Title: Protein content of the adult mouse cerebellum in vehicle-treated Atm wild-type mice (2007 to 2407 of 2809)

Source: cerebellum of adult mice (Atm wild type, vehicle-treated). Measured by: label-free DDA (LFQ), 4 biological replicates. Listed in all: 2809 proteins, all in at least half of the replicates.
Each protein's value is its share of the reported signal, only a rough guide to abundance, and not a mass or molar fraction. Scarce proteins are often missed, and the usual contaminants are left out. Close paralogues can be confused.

Ribosome-recycling factor, mitochondrial (Mrrf): 49 ppm; Muscleblind like splicing regulator 1 (Mbnl1): 49 ppm; Eukaryotic translation initiation factor 3 subunit M (Eif3m): 49 ppm; Inactive hydroxysteroid dehydrogenase-like protein 1 (Hsdl1): 49 ppm; Nuclear factor 1 A-type (Nfia): 49 ppm; Nidogen-1 (Nid1): 49 ppm; FAD-linked sulfhydryl oxidase ALR (Gfer): 49 ppm; DNA-directed RNA polymerase II subunit RPB2 (Polr2b): 49 ppm; Sodium/potassium/calcium exchanger 2 (Slc24a2): 49 ppm; Complement C3 (C3): 49 ppm; cAMP-dependent protein kinase type I-beta regulatory subunit (Prkar1b): 49 ppm; AH receptor-interacting protein (Aip): 49 ppm.
Disks large homolog 4 (Dlg4): 49 ppm; Rab GTPase-activating protein 1 (Rabgap1): 49 ppm; Nucleolar protein 3 (Nol3): 49 ppm; Palmitoyl-protein thioesterase ABHD10, mitochondrial (Abhd10): 49 ppm; Apolipoprotein A-IV (Apoa4): 49 ppm; Nucleolar transcription factor 1 (Ubtf): 49 ppm; Histone deacetylase complex subunit SAP18 (Sap18): 49 ppm; Dematin (Dmtn): 49 ppm; Splicing factor 3B subunit 2 (Sf3b2): 49 ppm; Long-chain fatty acid transport protein 4 (Slc27a4): 48 ppm; Receptor expression-enhancing protein 2 (Reep2): 48 ppm; Spermidine synthase (Srm): 48 ppm.
Protein argonaute-1 (Ago1/Ago3/Ago4): 48 ppm; Cell cycle control protein 50A (Tmem30a): 48 ppm; Exportin-7 (Xpo7): 48 ppm; Prefoldin subunit 3 (Vbp1): 48 ppm; Cyclin-Y (Ccny): 48 ppm; Mitochondrial-processing peptidase subunit alpha (Pmpca): 48 ppm; eIF5-mimic protein 2 (Bzw1): 48 ppm; Nucleoside diphosphate kinase 3 (Nme3): 48 ppm; Rho GTPase-activating protein 5 (Arhgap5): 48 ppm; G-protein coupled receptor family C group 5 member B (Gprc5b): 48 ppm; Alanine aminotransferase 1 (Gpt): 48 ppm; Regulator of G-protein signaling 6 (Rgs6): 48 ppm.
Ras-related protein Rab-23 (Rab23): 48 ppm; Syntaxin-binding protein 5-like (Stxbp5l): 48 ppm; Ankyrin-3 (Ank3): 48 ppm; Thymosin beta (Tmsb15b1): 48 ppm; Glutathione S-transferase omega-1 (Gsto1): 47 ppm; Receptor-type tyrosine-protein phosphatase N2 (Ptprn2): 47 ppm; Annexin A4 (Anxa4): 47 ppm; Claudin-11 (Cldn11): 47 ppm; Peroxisomal biogenesis factor 19 (Pex19): 47 ppm; Isoleucine--tRNA ligase, cytoplasmic (Iars1): 47 ppm; Rap1 GTPase-activating protein 2 (Rap1gap2): 47 ppm; Synaptotagmin-7 (Syt7): 47 ppm.
Alsin (Als2): 47 ppm; Nuclease EXOG, mitochondrial (Exog): 47 ppm; BOS complex subunit NOMO1 (Nomo1): 47 ppm; Caveolin-1 (Cav1): 47 ppm; Coatomer subunit gamma-1 (Copg1): 47 ppm; U6 snRNA-associated Sm-like protein LSm4 (Lsm4): 47 ppm; E3 ubiquitin-protein ligase TRIM32 (Trim32): 47 ppm; Ciliary neurotrophic factor receptor subunit alpha (Cntfr): 47 ppm; Mitochondrial import inner membrane translocase subunit Tim8 B (Timm8b): 47 ppm; 2-oxoisovalerate dehydrogenase subunit alpha, mitochondrial (Bckdha): 47 ppm; SEC23-interacting protein (Sec23ip): 47 ppm; Ras-related protein Rap-2a (Rap2a): 46 ppm.
Ubiquinol-cytochrome c reductase complex assembly factor 2 (Uqcc2): 46 ppm; FAS-associated factor 2 (Faf2): 46 ppm; Phenylalanine--tRNA ligase alpha subunit (Farsa): 46 ppm; Immunoglobulin heavy constant gamma 2B (Ighg2b): 46 ppm; Phosphatidylinositol 3,4,5-trisphosphate-dependent Rac exchanger 1 protein (Prex1): 46 ppm; AMP deaminase 2 (Ampd2): 46 ppm; MICOS complex subunit Mic27 (Apool): 46 ppm; Coatomer subunit epsilon (Cope): 46 ppm; Fibrinogen beta chain (Fgb): 46 ppm; Intermembrane lipid transfer protein VPS13C (Vps13c): 46 ppm; Epimerase family protein SDR39U1 (Sdr39u1): 46 ppm; 26S proteasome non-ATPase regulatory subunit 8 (Psmd8): 46 ppm.
Chronophin (Pdxp): 46 ppm; Cullin-1 (Cul1): 46 ppm; Sulfite oxidase, mitochondrial (Suox): 46 ppm; Striatin (Strn): 46 ppm; Inactive phospholipase C-like protein 1 (Plcl1): 46 ppm; Septin-9 (Septin9): 46 ppm; Protein FAM177A1 (Fam177a1): 46 ppm; Protein disulfide isomerase Creld1 (Creld1): 46 ppm; WD repeat-containing protein 44 (Wdr44): 45 ppm; Transmembrane protein 201 (Tmem201): 45 ppm; Active breakpoint cluster region-related protein (Abr): 45 ppm; Isochorismatase domain-containing protein 1 (Isoc1): 45 ppm.
Metabotropic glutamate receptor 2 (Grm2): 45 ppm; Inosine-5'-monophosphate dehydrogenase 2 (Impdh2): 45 ppm; SNW domain-containing protein 1 (Snw1): 45 ppm; Constitutive coactivator of PPAR-gamma-like protein 1 (FAM120A): 45 ppm; Nuclear pore complex protein Nup93 (Nup93): 45 ppm; ATP-binding cassette sub-family F member 2 (Abcf2): 45 ppm; Vesicular integral-membrane protein VIP36 (Lman2): 45 ppm; Huntingtin-interacting protein 1 (Hip1): 45 ppm; WD repeat-containing protein 48 (Wdr48): 45 ppm; Ras-related protein Rab-12 (Rab12): 45 ppm; Actin nucleation-promoting factor WASL (Wasl): 45 ppm; 1,4-alpha-glucan-branching enzyme (Gbe1): 45 ppm.
Bifunctional epoxide hydrolase 2 (Ephx2): 44 ppm; Anamorsin (Ciapin1): 44 ppm; Cullin-2 (Cul2): 44 ppm; Utrophin (Utrn): 44 ppm; DnaJ homolog subfamily A member 4 (Dnaja4): 44 ppm; Eukaryotic translation initiation factor 3 subunit E (Eif3e): 44 ppm; E3 ubiquitin-protein ligase RBX1 (Rbx1): 44 ppm; Diphosphoinositol polyphosphate phosphohydrolase 3-beta (Nudt11/Nudt10/Nudt4): 44 ppm; Malignant T-cell-amplified sequence 1 (Mcts1/Mcts2): 44 ppm; SWI/SNF-related matrix-associated actin-dependent regulator of chromatin subfamily A member 2 (Smarca2): 44 ppm; Alanyl-tRNA editing protein Aarsd1 (Aarsd1): 44 ppm; Hyccin 2 (Hycc2): 44 ppm.
Enoyl-CoA delta isomerase 2 (Eci2): 44 ppm; U5 small nuclear ribonucleoprotein 40 kDa protein (Snrnp40): 44 ppm; Cell division cycle 5-like protein (Cdc5l): 44 ppm; Nucleolar protein 58 (Nop58): 43 ppm; Eukaryotic peptide chain release factor subunit 1 (Etf1): 43 ppm; WASH complex subunit 2 (Washc2): 43 ppm; Ethanolamine-phosphate phospho-lyase (Etnppl): 43 ppm; MAP7 domain-containing protein 1 (Map7d1): 43 ppm; Coiled-coil domain-containing protein 136 (Ccdc136): 43 ppm; Coatomer subunit gamma-2 (Copg2): 43 ppm; Vacuolar protein sorting-associated protein 4A (Vps4a): 43 ppm; Phosphatidylinositol 5-phosphate 4-kinase type-2 gamma (Pip4k2c): 43 ppm.
Ubiquitin carboxyl-terminal hydrolase MINDY-1 (Mindy1): 43 ppm; WD repeat-containing protein 13 (Wdr13): 43 ppm; Chloride intracellular channel protein 6 (Clic6): 42 ppm; LysM and putative peptidoglycan-binding domain-containing protein 2 (Lysmd2): 42 ppm; Phosphatidylinositide phosphatase SAC2 (Inpp5f): 42 ppm; RNA-binding protein with serine-rich domain 1 (Rnps1): 42 ppm; Stromal membrane-associated protein 2 (Smap2): 42 ppm; Bisphosphoglycerate mutase (Bpgm): 42 ppm; Protein EFR3 homolog B (Efr3b): 42 ppm; CaM kinase-like vesicle-associated protein (Camkv): 42 ppm; Apical junction component 1 homolog (Ajm1): 42 ppm; Apoptotic chromatin condensation inducer in the nucleus (Acin1): 42 ppm.
Calcium uptake protein 3, mitochondrial (Micu3): 42 ppm; Ras-related protein Rab-31 (Rab31): 42 ppm; Methylthioribulose-1-phosphate dehydratase (Apip): 42 ppm; Sortilin-related receptor (Sorl1): 42 ppm; Damage-control phosphatase ARMT1 (Armt1): 41 ppm; Plastin-2 (Lcp1): 41 ppm; Cytoplasmic phosphatidylinositol transfer protein 1 (Pitpnc1): 41 ppm; CAP-Gly domain-containing linker protein 2 (Clip2): 41 ppm; Phosphofurin acidic cluster sorting protein 1 (Pacs1): 41 ppm; BAG family molecular chaperone regulator 5 (Bag5): 41 ppm; Sulfotransferase 4A1 (Sult4a1): 41 ppm; Mitochondrial uncoupling protein 4 (Slc25a27): 41 ppm.
FAST kinase domain-containing protein 4 (Tbrg4): 41 ppm; RNA-binding protein Nova-2 (Nova2): 41 ppm; Vacuolar protein sorting-associated protein 52 homolog (Vps52): 41 ppm; Sec1 family domain-containing protein 1 (Scfd1): 41 ppm; Carnitine O-palmitoyltransferase 2, mitochondrial (Cpt2): 41 ppm; Transmembrane emp24 domain-containing protein 7 (Tmed7): 41 ppm; Cyclin-G-associated kinase (Gak): 41 ppm; Leucine zipper protein 1 (Luzp1): 40 ppm; CYFIP-related Rac1 interactor A (Cyria): 40 ppm; Diacylglycerol kinase epsilon (Dgke): 40 ppm; Hippocalcin-like protein 4 (Hpcal4): 40 ppm; Protein phosphatase 1E (Ppm1e): 40 ppm.
Fibrinogen gamma chain (Fgg): 40 ppm; Chondroitin sulfate proteoglycan 5 (Cspg5): 40 ppm; Solute carrier family 7 member 14 (Slc7a14): 40 ppm; ATP synthase subunit s, mitochondrial (Dmac2l): 40 ppm; Transforming, acidic coiled-coil containing protein 2 (Tacc2): 40 ppm; Short-chain specific acyl-CoA dehydrogenase, mitochondrial (Acads): 40 ppm; Lysophospholipid acyltransferase LPCAT4 (Lpcat4): 40 ppm; Mas-related G-protein coupled receptor member F (Mrgprf): 40 ppm; Long-chain fatty acid transport protein 1 (Slc27a1): 40 ppm; Aggrecan core protein (Acan): 40 ppm; Carnitine O-acetyltransferase (Crat): 40 ppm; Rho GTPase-activating protein 44 (Arhgap44): 40 ppm.
Neurofibromin (Nf1): 40 ppm; Ryanodine receptor 2 (Ryr2): 40 ppm; Golgi resident protein GCP60 (Acbd3): 40 ppm; BUB3-interacting and GLEBS motif-containing protein ZNF207 (Znf207): 40 ppm; Serine/threonine-protein kinase MARK2 (Mark2): 40 ppm; Transmembrane emp24 domain-containing protein 9 (Tmed9): 40 ppm; Serine/threonine-protein phosphatase 6 catalytic subunit (Ppp6c): 40 ppm; RING finger protein 214 (Rnf214): 40 ppm; Glutaredoxin-related protein 5, mitochondrial (Glrx5): 39 ppm; BCAS3 microtubule associated cell migration factor (Bcas3): 39 ppm; Fatty acid CoA ligase Acsl3 (Acsl3): 39 ppm; Iron-sulfur clusters transporter ABCB7, mitochondrial (Abcb7): 39 ppm.
PEST proteolytic signal-containing nuclear protein (Pcnp): 39 ppm; Leucyl-cystinyl aminopeptidase (Lnpep): 39 ppm; Kininogen-1 (Kng1): 39 ppm; Cannabinoid receptor 1 (Cnr1): 39 ppm; Ubiquitin domain-containing protein UBFD1 (Ubfd1): 39 ppm; Catechol O-methyltransferase (Comt): 39 ppm; Prostaglandin reductase-3 (Ptgr3): 39 ppm; Extended synaptotagmin-1 (Esyt1): 39 ppm; Catenin alpha-3 (Ctnna3): 39 ppm; Calmodulin-regulated spectrin-associated protein 2 (Camsap2): 39 ppm; Monoglyceride lipase (Mgll): 39 ppm; Vacuolar protein sorting-associated protein 26A (Vps26a): 39 ppm.
Alpha-2-HS-glycoprotein (Ahsg): 39 ppm; Signal recognition particle receptor subunit beta (Srprb): 39 ppm; Protein FAM114A2 (Fam114a2): 39 ppm; ATP-binding cassette sub-family D member 3 (Abcd3): 39 ppm; ATP-dependent RNA helicase DDX42 (Ddx42): 39 ppm; Endophilin-B1 (Sh3glb1): 38 ppm; Calcium/calmodulin-dependent protein kinase type 1D (Camk1d): 38 ppm; RAC-alpha serine/threonine-protein kinase (Akt1): 38 ppm; Large ribosomal subunit protein uL15 (Rpl27a): 38 ppm; E3 ubiquitin-protein ligase HUWE1 (Huwe1): 38 ppm; Serine/arginine repetitive matrix protein 2 (Srrm2): 38 ppm; Protein NipSnap homolog 3B (Nipsnap3b): 38 ppm.
Importin-9 (Ipo9): 38 ppm; Double-strand-break repair protein rad21 homolog (Rad21): 38 ppm; Thioredoxin domain-containing protein 12 (Txndc12): 38 ppm; Serine/threonine-protein kinase STK11 (Stk11): 38 ppm; Inactive phospholipase C-like protein 2 (Plcl2): 38 ppm; Acetyl-coenzyme A synthetase, cytoplasmic (Acss2): 38 ppm; Retinal rod rhodopsin-sensitive cGMP 3',5'-cyclic phosphodiesterase subunit delta (Pde6d): 38 ppm; Geranylgeranyl transferase type-2 subunit beta (Rabggtb): 38 ppm; Large ribosomal subunit protein eL27 (Rpl27): 38 ppm; RalBP1-associated Eps domain-containing protein 1 (Reps1): 38 ppm; Serine/threonine-protein kinase MRCK beta (Cdc42bpb): 38 ppm; Alpha-1-antitrypsin 1-5 (Serpina1e): 38 ppm.
Methionine aminopeptidase 2 (Metap2): 38 ppm; Methylosome protein WDR77 (Wdr77): 38 ppm; Aminoacyl tRNA synthase complex-interacting multifunctional protein 2 (Aimp2): 38 ppm; Ras-related protein Rab-8A (Rab8a): 37 ppm; CKLF-like MARVEL transmembrane domain-containing protein 5 (Cmtm5): 37 ppm; Polyadenylate-binding protein 2 (Pabpn1): 37 ppm; Zinc finger RNA-binding protein (Zfr): 37 ppm; E3 ubiquitin-protein ligase RNF14 (Rnf14): 37 ppm; Arf-GAP with SH3 domain, ANK repeat and PH domain-containing protein 2 (Asap2): 37 ppm; Serpin H1 (Serpinh1): 37 ppm; Glucosamine-6-phosphate deaminase 1 (Gnpda1): 37 ppm; Protein transport protein Sec61 subunit alpha isoform 1 (Sec61a1/Sec61a2): 37 ppm.
Arf-GAP with GTPase, ANK repeat and PH domain-containing protein 3 (Agap3): 37 ppm; Selenide, water dikinase 1 (Sephs1): 37 ppm; 3-beta-hydroxysteroid-Delta(8),Delta(7)-isomerase (Ebp): 37 ppm; Transferrin receptor protein 1 (Tfrc): 37 ppm; Cullin-4B (Cul4b): 37 ppm; Large ribosomal subunit protein uL4 (Rpl4): 37 ppm; Calpastatin (Cast): 36 ppm; Junction plakoglobin (Jup): 36 ppm; Protein VAC14 homolog (Vac14): 36 ppm; Nuclear factor 1 B-type (Nfib): 36 ppm; 26S proteasome non-ATPase regulatory subunit 5 (Psmd5): 36 ppm; 1,5-anhydro-D-fructose reductase (Akr1e2): 36 ppm.
Target of rapamycin complex subunit LST8 (Mlst8): 36 ppm; N-alpha-acetyltransferase 15, NatA auxiliary subunit (Naa15): 36 ppm; Synergin gamma (Synrg): 36 ppm; Cytoglobin (Cygb): 36 ppm; cAMP-dependent protein kinase inhibitor alpha (Pkia): 36 ppm; Cytohesin-2 (Cyth2): 36 ppm; NudC domain-containing protein 2 (Nudcd2): 36 ppm; Protein farnesyltransferase/geranylgeranyltransferase type-1 subunit alpha (Fnta): 36 ppm; Protein phosphatase 1 regulatory subunit 21 (Ppp1r21): 36 ppm; ER membrane protein complex subunit 1 (Emc1): 36 ppm; SEC14-like protein 2 (Sec14l2): 36 ppm; Geranylgeranyl pyrophosphate synthase (Ggps1): 36 ppm.
ADP-ribosylation factor-binding protein GGA3 (Gga3): 36 ppm; ADP-ribosylation factor-like protein 1 (Arl1): 36 ppm; ADP-ribosylation factor-like protein 8A (Arl8a): 36 ppm; Membrane-associated progesterone receptor component 2 (Pgrmc2): 36 ppm; Ubiquitin-protein ligase E3A (Ube3a): 36 ppm; [F-actin]-monooxygenase MICAL3 (Mical3): 36 ppm; Disintegrin and metalloproteinase domain-containing protein 22 (Adam22): 36 ppm; Iron-sulfur cluster co-chaperone protein HscB (Hscb): 36 ppm; Acyl-coenzyme A thioesterase MBLAC2 (Mblac2): 35 ppm; Pyridoxine-5'-phosphate oxidase (Pnpo): 35 ppm; Hypoxia-inducible factor 1-alpha (Hif1a): 35 ppm; DNA-directed RNA polymerase II subunit RPB1 (Polr2a): 35 ppm.
28 kDa heat- and acid-stable phosphoprotein (Pdap1): 35 ppm; Protein FAM131B (Fam131b): 35 ppm; Potassium/sodium hyperpolarization-activated cyclic nucleotide-gated channel 1 (Hcn1): 35 ppm; Moesin (Msn): 35 ppm; Mitochondrial pyruvate carrier 2 (Mpc2): 35 ppm; Fructose-2,6-bisphosphatase TIGAR (Tigar): 35 ppm; 2-hydroxyacyl-CoA lyase 2 (Ilvbl): 35 ppm; Thioredoxin reductase 2, mitochondrial (Txnrd2): 35 ppm; Protein Hook homolog 3 (Hook3): 35 ppm; Asparagine synthetase [glutamine-hydrolyzing] (Asns): 35 ppm; Formin-like protein 2 (Fmnl2): 35 ppm; A-kinase anchor protein SPHKAP (Sphkap): 35 ppm.
Exocyst complex component 4 (Exoc4): 35 ppm; WW domain-binding protein 11 (Wbp11): 35 ppm; Fragile X messenger ribonucleoprotein 1 (Fmr1): 35 ppm; Guanine deaminase (Gda): 35 ppm; Ubiquitin carboxyl-terminal hydrolase 39 (Usp39): 35 ppm; Elongation factor G, mitochondrial (Gfm1): 35 ppm; Large ribosomal subunit protein eL32 (Rpl32): 35 ppm; Delphilin (Grid2ip): 35 ppm; SAFB-like transcription modulator (Sltm): 35 ppm; Ubiquitin recognition factor in ER-associated degradation protein 1 (Ufd1): 35 ppm; Leucine-rich repeat-containing protein 47 (Lrrc47): 34 ppm; Sperm-associated antigen 7 (Spag7): 34 ppm.
Charged multivesicular body protein 5 (Chmp5): 34 ppm; Phosphoribosyl pyrophosphate synthase-associated protein 1 (Prpsap1): 34 ppm; von Willebrand factor A domain-containing protein 5A (Vwa5a): 34 ppm; Cell division cycle and apoptosis regulator protein 1 (Ccar1): 34 ppm; WD repeat-containing protein 82 (Wdr82): 34 ppm; Protein phosphatase 1 regulatory subunit 12A (Ppp1r12a): 34 ppm; Pyrroline-5-carboxylate reductase 2 (Pycr2): 34 ppm; Beta-enolase (Eno3): 34 ppm; Ubiquitin carboxyl-terminal hydrolase isozyme L5 (Uchl5): 34 ppm; Serum paraoxonase/arylesterase 2 (Pon2): 34 ppm; Cathepsin Z (Ctsz): 34 ppm; Protein enabled homolog (Enah): 34 ppm.
E3 ubiquitin-protein ligase NEDD4-like (Nedd4l): 34 ppm; Hydroxymethylglutaryl-CoA synthase, cytoplasmic (Hmgcs1): 34 ppm; Phosphatidylinositol-3-phosphate phosphatase MTMR1 (Mtmr1): 34 ppm; Mitochondrial pyruvate carrier 1 (Mpc1): 34 ppm; Phospholipid transfer protein C2CD2L (C2cd2l): 34 ppm; ADP-ribosylhydrolase ARH3 (Adprs): 34 ppm; Rab3 GTPase-activating protein catalytic subunit (Rab3gap1): 34 ppm; Peptidyl-prolyl cis-trans isomerase F, mitochondrial (Ppif): 34 ppm; Presequence protease, mitochondrial (Pitrm1): 34 ppm; Arf-GAP with SH3 domain, ANK repeat and PH domain-containing protein 1 (Asap1): 34 ppm; DOMON domain-containing protein FRRS1L (Frrs1l): 34 ppm; Rab3 GTPase-activating protein non-catalytic subunit (Rab3gap2): 34 ppm.
Cytosolic purine 5'-nucleotidase (Nt5c2): 34 ppm; Neuronal calcium sensor 1 (Ncs1): 34 ppm; Ubiquitin-like modifier-activating enzyme 6 (Uba6): 34 ppm; RalA-binding protein 1 (Ralbp1): 34 ppm; Protein argonaute-2 (Ago2): 33 ppm; UBX domain-containing protein 4 (Ubxn4): 33 ppm; Protein SON (Son): 33 ppm; Enoyl-[acyl-carrier-protein] reductase, mitochondrial (Mecr): 33 ppm; GTPase-activating protein and VPS9 domain-containing protein 1 (Gapvd1): 33 ppm; Regulation of nuclear pre-mRNA domain-containing protein 1B (Rprd1b): 33 ppm; T-complex protein 11-like protein 1 (Tcp11l1): 33 ppm; Glutamate receptor 3 (Gria3): 33 ppm.
DnaJ homolog subfamily C member 7 (Dnajc7): 33 ppm; Fibrinogen alpha chain (Fga): 33 ppm; Retinol dehydrogenase 11 (Rdh11): 33 ppm; PH and SEC7 domain-containing protein 2 (Psd2): 33 ppm; A-kinase anchor protein 7 isoform gamma (Akap7): 33 ppm; Alpha-parvin (Parva): 33 ppm; AHNAK nucleoprotein 2 (Ahnak2): 33 ppm; Serine/threonine-protein kinase DCLK2 (Dclk2): 33 ppm; Prenylcysteine oxidase 1-like (Pcyox1l): 33 ppm; Phospholipid phosphatase 3 (Plpp3): 32 ppm; Serine/threonine-protein phosphatase 6 regulatory subunit 2 (Ppp6r2): 32 ppm; Transcription elongation factor SPT5 (Supt5h): 32 ppm.
Arsenite methyltransferase (As3mt): 32 ppm; Rho GTPase-activating protein 21 (Arhgap21): 32 ppm; EH domain-containing protein 4 (Ehd4): 32 ppm; Vacuolar protein sorting-associated protein 51 homolog (Vps51): 32 ppm; Protein kinase C and casein kinase II substrate protein 3 (Pacsin3): 32 ppm; Disks large-associated protein 1 (Dlgap1): 32 ppm; Carnitine O-palmitoyltransferase 1, liver isoform (Cpt1a): 32 ppm; Pre-rRNA-processing protein TSR2 homolog (Tsr2): 32 ppm; AP-3 complex subunit delta-1 (Ap3d1): 32 ppm; Eukaryotic translation initiation factor 1 (Eif1/Eif1b): 32 ppm; KIF-binding protein (Kifbp): 32 ppm; Threonine synthase-like 1 (Thnsl1): 32 ppm.
cAMP-dependent protein kinase catalytic subunit beta (Prkacb): 32 ppm; Splicing factor 3A subunit 2 (Sf3a2): 32 ppm; Ras GTPase-activating protein-binding protein 1 (G3bp1): 32 ppm; Ras-related protein Rap-2b (Rap2b/Rap2c/Rap2a): 32 ppm; Transcriptional repressor p66-beta (Gatad2b): 32 ppm; Actin-binding LIM protein 3 (Ablim3): 32 ppm; RNA 2'-O-methyltransferase FBLL1 (Fbll1): 32 ppm; PHD finger-like domain-containing protein 5A (Phf5a): 32 ppm; Sodium/hydrogen exchanger 1 (Slc9a1): 32 ppm; Mitochondrial potassium channel ATP-binding subunit (Abcb8): 32 ppm; Syntaxin-1A (Stx1a): 32 ppm; Sodium-coupled neutral amino acid symporter 1 (Slc38a1): 32 ppm.
Annexin A3 (Anxa3): 31 ppm; Glypican-6 (Gpc6): 31 ppm; Peptidyl-prolyl cis-trans isomerase B (Ppib): 31 ppm; Armadillo repeat-containing protein 6 (Armc6): 31 ppm; Transmembrane 9 superfamily member 2 (Tm9sf2): 31 ppm; Probable ATP-dependent RNA helicase DDX46 (Ddx46): 31 ppm; Serine/threonine-protein kinase B-raf (Braf): 31 ppm; Polypyrimidine tract-binding protein 1 (Ptbp1): 31 ppm; Band 3 anion transport protein (Slc4a1): 31 ppm; Regulatory-associated protein of mTOR (Rptor): 31 ppm; Flap endonuclease 1 (Fen1): 31 ppm; Talin-1 (Tln1): 31 ppm.
Endonuclease G, mitochondrial (Endog): 31 ppm; RRM domain-containing protein (Srsf11): 31 ppm; Integrin alpha-V (Itgav): 31 ppm; SRSF protein kinase 2 (Srpk2): 31 ppm; Protein S100-A13 (S100a13): 31 ppm; Secernin-2 (Scrn2): 31 ppm; Poly [ADP-ribose] polymerase 1 (Parp1): 31 ppm; Cytochrome c oxidase assembly factor 7 (Coa7): 31 ppm; Cytohesin-1 (Cyth1): 31 ppm; Protein tyrosine phosphatase type IVA 2 (Ptp4a2): 31 ppm; Arf-GAP domain and FG repeat-containing protein 2 (Agfg2): 31 ppm; WD repeat domain phosphoinositide-interacting protein 2 (Wipi2): 31 ppm.
MYG1 exonuclease (Myg1): 31 ppm; Hyaluronan and proteoglycan link protein 4 (Hapln4): 31 ppm; Myosin phosphatase Rho-interacting protein (Mprip): 31 ppm; U6 snRNA-associated Sm-like protein LSm6 (Lsm6): 31 ppm; Septin-2 (Septin2): 31 ppm; Voltage-dependent P/Q-type calcium channel subunit alpha-1A (Cacna1a): 30 ppm; Malonyl-CoA decarboxylase, mitochondrial (Mlycd): 30 ppm; Tetratricopeptide repeat protein 1 (Ttc1): 30 ppm; Regulator of chromosome condensation (Rcc1): 30 ppm; Afadin (Afdn): 30 ppm; SWI/SNF-related matrix-associated actin-dependent regulator of chromatin subfamily A member 5 (Smarca5): 30 ppm; Ras-related protein Rab-3B (Rab3b): 30 ppm.
RalBP1-associated Eps domain-containing protein 2 (Reps2): 30 ppm; Zinc finger and BTB domain-containing protein 18 (Zbtb18): 30 ppm; HECT domain E3 ubiquitin protein ligase 4 (Hectd4): 30 ppm; U1 small nuclear ribonucleoprotein A (Snrpa): 30 ppm; C-type lectin domain family 2 member L (Clec2l): 30 ppm.